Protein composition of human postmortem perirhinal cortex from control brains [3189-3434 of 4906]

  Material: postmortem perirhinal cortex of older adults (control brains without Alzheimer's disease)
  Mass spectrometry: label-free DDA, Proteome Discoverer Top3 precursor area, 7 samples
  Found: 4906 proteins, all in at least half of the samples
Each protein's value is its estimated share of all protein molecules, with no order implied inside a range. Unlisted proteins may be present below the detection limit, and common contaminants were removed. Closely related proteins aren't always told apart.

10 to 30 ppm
  Acetoacetyl-CoA synthetase (AACS)
  ATP-binding cassette sub-family D member 2 (ABCD2)
  Short-chain specific acyl-CoA dehydrogenase, mitochondrial (ACADS)
  Aggrecan core protein (ACAN)
  Peroxisomal acyl-coenzyme A oxidase 3 (ACOX3)
  Alpha-actinin-3 (ACTN3)
  N(4)-(beta-N-acetylglucosaminyl)-L-asparaginase (AGA)
  Arf-GAP domain and FG repeat-containing protein 2 (AGFG2)
  Axin interactor, dorsalization-associated protein (AIDA)
  A-kinase anchor protein 10, mitochondrial (AKAP10)
  Aldo-keto reductase family 7 member A3 (AKR7A3)
  Dolichyl-phosphate beta-glucosyltransferase (ALG5)
  Arachidonate 5-lipoxygenase-activating protein (ALOX5AP)
  AMP deaminase 3 (AMPD3)
  Ankyrin repeat and MYND domain-containing protein 2 (ANKMY2)
  Ankyrin repeat domain-containing protein 34A (ANKRD34A)
  Rho GDP-dissociation inhibitor 2 (ARHGDIB)
  Rho guanine nucleotide exchange factor 37 (ARHGEF37)
  Rho guanine nucleotide exchange factor 9 (ARHGEF9)
  Aspartate beta-hydroxylase domain-containing protein 2 (ASPHD2)
  Ubiquitin-like-conjugating enzyme ATG3 (ATG3)
  Small ribosomal subunit protein mS38 (AURKAIP1)
  Zinc-alpha-2-glycoprotein (AZGP1)
  Brain and acute leukemia cytoplasmic protein (BAALC)
  BRISC and BRCA1-A complex member 2 (BABAM2)
  Breast cancer anti-estrogen resistance protein 1 (BCAR1)
  BCAS3 microtubule associated cell migration factor (BCAS3)
  Protein BUD31 homolog (BUD31)
  Complement component C9 (C9)
  E3 ubiquitin-protein ligase CBL (CBL)
  Coiled-coil and C2 domain-containing protein 1B (CC2D1B)
  Coiled-coil domain-containing protein 9 (CCDC9)
  Vacuolar fusion protein CCZ1 homolog B (CCZ1B)
  ADP-ribosyl cyclase/cyclic ADP-ribose hydrolase 1 (CD38)
  Cell division cycle protein 23 homolog (CDC23)
  Cyclin-dependent kinase 14 (CDK14)
  Cyclin-dependent kinase 16 (CDK16)
  Cyclin-dependent kinase-like 5 (CDKL5)
  Cyclin-dependent kinase inhibitor 1B (CDKN1B)
  Cadherin EGF LAG seven-pass G-type receptor 2 (CELSR2)
  Chitinase-3-like protein 1 (CHI3L1)
  Chromatin target of PRMT1 protein (CHTOP)
  Cytosolic iron-sulfur assembly component 3 (CIAO3)
  Chloride channel CLIC-like protein 1 (CLCC1)
  CAP-Gly domain-containing linker protein 3 (CLIP3)
  Contactin-5 (CNTN5)
  COP9 signalosome complex subunit 3 (COPS3)
  2-methoxy-6-polyprenyl-1,4-benzoquinol methylase, mitochondrial (COQ5)
  Cytochrome c oxidase assembly protein COX20, mitochondrial (COX20)
  Cleavage and polyadenylation specificity factor subunit 7 (CPSF7)
  Casein kinase I isoform gamma-2 (CSNK1G2)
  Cortactin-binding protein 2 (CTTNBP2)
  Spliceosome-associated protein CWC15 homolog (CWC15)
  NADH-cytochrome b5 reductase 2 (CYB5R2)
  Serine/threonine-protein kinase DCLK1 (DCLK1)
  Decorin (DCN)
  m7GpppX diphosphatase (DCPS)
  Putative DENN domain-containing protein 10 B (DENND10P1)
  DENN domain-containing protein 1A (DENND1A)
  Diacylglycerol kinase alpha (DGKA)
  Diacylglycerol kinase epsilon (DGKE)
  Dihydroorotate dehydrogenase (quinone), mitochondrial (DHODH)
  ATP synthase subunit s, mitochondrial (DMAC2L)
  Deoxyribonuclease-1-like 1 (DNASE1L1)
  Dedicator of cytokinesis protein 7 (DOCK7)
  Eukaryotic translation initiation factor 3 subunit F (EIF3F)
  Eukaryotic translation initiation factor 3 subunit H (EIF3H)
  Endoplasmic reticulum membrane protein complex subunit 7 (EMC7)
  Epithelial membrane protein 2 (EMP2)
  Bis(5'-adenosyl)-triphosphatase ENPP4 (ENPP4)
  Bifunctional epoxide hydrolase 2 (EPHX2)
  ELKS/Rab6-interacting/CAST family member 1 (ERC1)
  Endoplasmic reticulum-Golgi intermediate compartment protein 1 (ERGIC1)
  Protein FAM210A (FAM210A)
  RNA 2'-O-methyltransferase FBLL1 (FBLL1)
  F-box/LRR-repeat protein 20 (FBXL20)
  Peptidyl-prolyl cis-trans isomerase FKBP5 (FKBP5)
  Fibromodulin (FMOD)
  Fragile X messenger ribonucleoprotein 1 (FMR1)
  FERM domain-containing protein 4A (FRMD4A)
  RNA-binding protein FUS (FUS)
  Ras GTPase-activating protein-binding protein 1 (G3BP1)
  Elongation factor G, mitochondrial (GFM1)
  Glutaredoxin-3 (GLRX3)
  Golgi membrane protein 1 (GOLM1)
  Alanine aminotransferase 1 (GPT)
  GRAM domain-containing protein 4 (GRAMD4)
  Host cell factor 1 (HCFC1)
  Potassium/sodium hyperpolarization-activated cyclic nucleotide-gated channel 2 (HCN2)
  Histone deacetylase 2 (HDAC2)
  Histone deacetylase 4 (HDAC4)
  Adenosine 5'-monophosphoramidase HINT2 (HINT2)
  Biotin--protein ligase (HLCS)
  Heterogeneous nuclear ribonucleoprotein F (HNRNPF)
  Protein Hook homolog 1 (HOOK1)
  HCLS1-binding protein 3 (HS1BP3)
  3-keto-steroid reductase/17-beta-hydroxysteroid dehydrogenase 7 (HSD17B7)
  Heat shock 70 kDa protein 1-like (HSPA1L)
  Heat shock 70 kDa protein 6 (HSPA6)
  Putative hydroxypyruvate isomerase (HYI)
  Intercellular adhesion molecule 1 (ICAM1)
  Protein IMPACT (IMPACT)
  Phosphatidylinositol 3,4,5-trisphosphate 5-phosphatase 2 (INPPL1)
  Insulin receptor (INSR)
  Integrin beta-8 (ITGB8)
  Junctophilin-1 (JPH1)
  Junctophilin-3 (JPH3)
  Small conductance calcium-activated potassium channel protein 3 (KCNN3)
  KH domain-containing, RNA-binding, signal transduction-associated protein 1 (KHDRBS1)
  Serine beta-lactamase-like protein LACTB, mitochondrial (LACTB)
  Lysocardiolipin acyltransferase 1 (LCLAT1)
  LETM1 domain-containing protein 1 (LETMD1)
  Galectin-8 (LGALS8)
  VIP36-like protein (LMAN2L)
  Leucyl-cystinyl aminopeptidase (LNPEP)
  Leucine-rich repeat flightless-interacting protein 2 (LRRFIP2)
  Leucine-rich repeat transmembrane neuronal protein 1 (LRRTM1)
  E3 ubiquitin-protein ligase listerin (LTN1)
  LYR motif-containing protein 1 (LYRM1)
  Lysozyme C (LYZ)
  Leucine zipper putative tumor suppressor 3 (LZTS3)
  MAP kinase-activating death domain protein (MADD)
  Dual specificity mitogen-activated protein kinase kinase 6 (MAP2K6)
  Mitogen-activated protein kinase kinase kinase 10 (MAP3K10)
  MAP kinase-activated protein kinase 2 (MAPKAPK2)
  Protein MIX23 (MIX23)
  MOB kinase activator 2 (MOB2)
  Molybdenum cofactor biosynthesis protein 1 (MOCS1)
  Myeloperoxidase (MPO)
  Large ribosomal subunit protein uL18m (MRPL18)
  Large ribosomal subunit protein mL37 (MRPL37)
  Large ribosomal subunit protein mL38 (MRPL38)
  Large ribosomal subunit protein mL39 (MRPL39)
  Large ribosomal subunit protein uL4m (MRPL4)
  Large ribosomal subunit protein mL46 (MRPL46)
  Large ribosomal subunit protein mL62 (MRPL58)
  Small ribosomal subunit protein uS15m (MRPS15)
  Small ribosomal subunit protein bS21m (MRPS21)
  Small ribosomal subunit protein mS23 (MRPS23)
  Small ribosomal subunit protein uS7m (MRPS7)
  Small ribosomal subunit protein uS9m (MRPS9)
  Metastasis-associated protein MTA2 (MTA2)
  Myotubularin-related protein 12 (MTMR12)
  Phosphatidylinositol-3-phosphate phosphatase MTMR7 (MTMR7)
  Myosin-15 (MYH15)
  Myosin regulatory light polypeptide 9 (MYL9)
  Nicotinamide phosphoribosyltransferase (NAMPT)
  NADH dehydrogenase [ubiquinone] 1 alpha subcomplex assembly factor 2 (NDUFAF2)
  NIF3-like protein 1 (NIF3L1)
  Netrin-G2 (NTNG2)
  NUAK family SNF1-like kinase 1 (NUAK1)
  Protein odr-4 homolog (ODR4)
  Protocadherin gamma-C3 (PCDHGC3)
  Neuroendocrine convertase 1 (PCSK1)
  3',5'-cyclic-AMP phosphodiesterase 4B (PDE4B)
  [Pyruvate dehydrogenase (acetyl-transferring)] kinase isozyme 2, mitochondrial (PDK2)
  PDZ and LIM domain protein 3 (PDLIM3)
  Pyruvate dehydrogenase phosphatase regulatory subunit, mitochondrial (PDPR)
  PDZ domain-containing protein 8 (PDZD8)
  Phosphatase and actin regulator 2 (PHACTR2)
  Phosphatase and actin regulator 3 (PHACTR3)
  Phosphorylase b kinase regulatory subunit alpha, skeletal muscle isoform (PHKA1)
  Phosphatidylinositol 4-kinase beta (PI4KB)
  Phosphatidylserine decarboxylase proenzyme, mitochondrial (PISD)
  Phosphatidylinositol transfer protein beta isoform (PITPNB)
  Phospholipid scramblase 3 (PLSCR3)
  Phospholipid scramblase 4 (PLSCR4)
  Protein PML (PML)
  DNA-directed RNA polymerase II subunit GRINL1A, isoforms 4/5 (POLR2M)
  Protoporphyrinogen oxidase (PPOX)
  Protein phosphatase 1 regulatory subunit 3F (PPP1R3F)
  Serine/threonine-protein phosphatase 2A 56 kDa regulatory subunit alpha isoform (PPP2R5A)
  Protein arginine N-methyltransferase 1 (PRMT1)
  U4/U6 small nuclear ribonucleoprotein Prp31 (PRPF31)
  Proteasome subunit alpha type-2 (PSMA2)
  Phosphatidylserine synthase 1 (PTDSS1)
  Purine-rich element-binding protein gamma (PURG)
  PX domain-containing protein kinase-like protein (PXK)
  Ras-related protein Rab-37 (RAB37)
  Ras-related protein Rab-9B (RAB9B)
  Rap guanine nucleotide exchange factor 1 (RAPGEF1)
  RB1-inducible coiled-coil protein 1 (RB1CC1)
  Protein RCC2 (RCC2)
  Ribulose-phosphate 3-epimerase (RPE)
  Ribosomal protein S6 kinase alpha-3 (RPS6KA3)
  Ribosome biogenesis regulatory protein homolog (RRS1)
  Reticulon-4 receptor (RTN4R)
  Serum amyloid A-4 protein (SAA4)
  NAD(+) hydrolase SARM1 (SARM1)
  U4/U6.U5 tri-snRNP-associated protein 1 (SART1)
  Sodium channel regulatory subunit beta-1 (SCN1B)
  Secernin-3 (SCRN3)
  SCY1-like protein 2 (SCYL2)
  Protein sidekick-2 (SDK2)
  Selenoprotein F (SELENOF)
  Protein SERAC1 (SERAC1)
  Antithrombin-III (SERPINC1)
  Serpin H1 (SERPINH1)
  Histone-lysine N-methyltransferase SETD7 (SETD7)
  SH2B adapter protein 1 (SH2B1)
  Shiftless antiviral inhibitor of ribosomal frameshifting protein (SHFL)
  Serine hydroxymethyltransferase, cytosolic (SHMT1)
  Superkiller complex protein 3 (SKIC3)
  Brain mitochondrial carrier protein 1 (SLC25A14)
  Sodium- and chloride-dependent glycine transporter 1 (SLC6A9)
  Sodium/hydrogen exchanger 7 (SLC9A7)
  Son of sevenless homolog 1 (SOS1)
  Spastin (SPAST)
  Spectrin alpha chain, erythrocytic 1 (SPTA1)
  Signal recognition particle subunit SRP54 (SRP54)
  Signal recognition particle subunit SRP72 (SRP72)
  Serine/arginine repetitive matrix protein 2 (SRRM2)
  Stromal interaction molecule 2 (STIM2)
  Stonin-2 (STON2)
  Syntaxin-16 (STX16)
  Small ubiquitin-related modifier 1 (SUMO1)
  Transmembrane anterior posterior transformation protein 1 homolog (TAPT1)
  Deoxyribonuclease TATDN1 (TATDN1)
  Testis-expressed protein 2 (TEX2)
  Transforming growth factor-beta receptor-associated protein 1 (TGFBRAP1)
  Thiamine-triphosphatase (THTPA)
  Mitochondrial import inner membrane translocase subunit Tim10 B (TIMM10B)
  Transmembrane protein 120A (TMEM120A)
  Transmembrane protein 41B (TMEM41B)
  DNA topoisomerase 2-beta (TOP2B)
  Trafficking protein particle complex subunit 11 (TRAPPC11)
  Trafficking protein particle complex subunit 12 (TRAPPC12)
  Tripartite motif-containing protein 67 (TRIM67)
  Pseudouridylate synthase TRUB1 (TRUB1)
  TSC22 domain family protein 1 (TSC22D1)
  Protein tweety homolog 2 (TTYH2)
  Protein tweety homolog 3 (TTYH3)
  Gamma-tubulin complex component 3 (TUBGCP3)
  Alpha-taxilin (TXLNA)
  Ubiquitin carboxyl-terminal hydrolase 32 (USP32)
  Vasodilator-stimulated phosphoprotein (VASP)
  Vitamin K epoxide reductase complex subunit 1-like protein 1 (VKORC1L1)
  Visinin-like protein 1 (VSNL1)
  WD repeat-containing protein 11 (WDR11)
  WD repeat-containing protein 91 (WDR91)
  Ubiquitin thioesterase OTU1 (YOD1)
  YTH domain-containing family protein 2 (YTHDF2)
  Palmitoyltransferase ZDHHC5 (ZDHHC5)
  Protein zer-1 homolog (ZER1)
  Zinc finger FYVE domain-containing protein 1 (ZFYVE1)
  Zinc finger protein ZPR1 (ZPR1)